Ift172, Intraflagellar transport protein 172 homolog, Mus musculus [Q6VH22]

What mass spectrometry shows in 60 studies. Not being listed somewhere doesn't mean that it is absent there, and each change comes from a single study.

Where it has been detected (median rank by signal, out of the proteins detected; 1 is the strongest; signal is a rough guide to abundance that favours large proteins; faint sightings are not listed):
- alveolar type 2 cells — #550 of 3700 (1 study)
- round spermatids — #870 of 6100 (2 studies, 420 to 1300)
- testis — #1100 of 5200 (7 studies, 89 to 2400)
- gastruloids — #980 of 4400 (1 study)
- MIN6 cells — #1800 of 8300 (1 study)
- cortical GFP-negative cells — #1400 of 3900 (2 studies, 1300 to 1500)
- B16-F10 cells — #2200 of 7400 (1 study)
- spermatocytes — #2400 of 7000 (1 study)
- spermatogonia — #2800 of 7300 (1 study)
- cortical astrocytes — #2800 of 6500 (1 study)
- embryo head — #3100 of 7400 (1 study)
- forebrain — #3200 of 7600 (1 study)
- retina — #3200 of 7300 (1 study)
- mini-oocytes — #2900 of 6000 (1 study)
- striatum — #3500 of 8300 (2 studies, 1300 to 5600)
- brain endothelial cells — #3400 of 7200 (1 study)
- astrocytes — #3300 of 6800 (2 studies, 2400 to 4300)
- heart — #3200 of 5900 (2 studies, 3000 to 3400)
- embryonic fibroblasts — #3500 of 6800 (3 studies, 1400 to 4300)
- embryonic stem cells — #3600 of 6400 (6 studies, 2400 to 3900)
- lung — #4200 of 8200 (6 studies, 3000 to 4900)
- NSC-34 cells — #3800 of 6300 (1 study)
- NIH-3T3 cells — #4100 of 6800 (1 study)
- CD8+ T cells — #4400 of 7900 (1 study)
- muscle stem cells — #4200 of 6900 (1 study)
- brain — #4500 of 7800 (5 studies, 1600 to 5300)
- cerebral cortex — #4700 of 8600 (1 study)
- glomeruli — #5100 of 9700 (1 study)
- posterior presomitic mesoderm — #4500 of 7400 (1 study)
- N9 microglia — #4200 of 6300 (1 study)
- somites — #4600 of 7500 (1 study)
- podocytes — #4600 of 7400 (1 study)
- fibroblasts — #4800 of 7900 (1 study)
- anterior presomitic mesoderm — #4700 of 7500 (1 study)
- kidney tubules — #4600 of 6600 (1 study)
- liver — #4800 of 7100 (3 studies, 2500 to 6600)
- spinal cord stem cell cultures — #5100 of 7700 (1 study)
- kidney — #5400 of 8200 (3 studies, 2000 to 6100)
- hippocampus — #5500 of 8400 (1 study)

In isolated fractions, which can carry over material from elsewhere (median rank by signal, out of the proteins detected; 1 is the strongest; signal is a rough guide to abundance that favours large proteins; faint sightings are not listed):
- striatum, synaptosomes — #1300 of 7800 (1 study)

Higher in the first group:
- 4 weeks vs 1 week of age, in brain of C57BL/6J mice: 1.8× (n=9)
- 4 weeks vs 1 week of age, in kidney of C57BL/6J mice: 1.7× (n=10)
- early pachytene vs zygotene spermatocytes, in sorted male germ cells from mouse testis: 2.8× (n=3)

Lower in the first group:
- low arginine vs normal arginine medium, both with DMSO, in mouse MBEC4 brain microvascular endothelial cells: 1.5× (n=3)
- NHWD870 (4 mg/kg, 3 weeks) vs untreated, in testis of six-week-old male C57 mice: 1.3× (n=3)

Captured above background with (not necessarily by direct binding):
- Arl13b-TurboID vs wild type without TurboID, in streptavidin pull-downs of biotinylated proteins from brain of adult mice: 3.7× (n=3)

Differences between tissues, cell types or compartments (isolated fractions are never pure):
- GFP-positive interneurons vs GFP-negative cells, both from sham mice, in Mus musculus: 4.2× higher (n=6)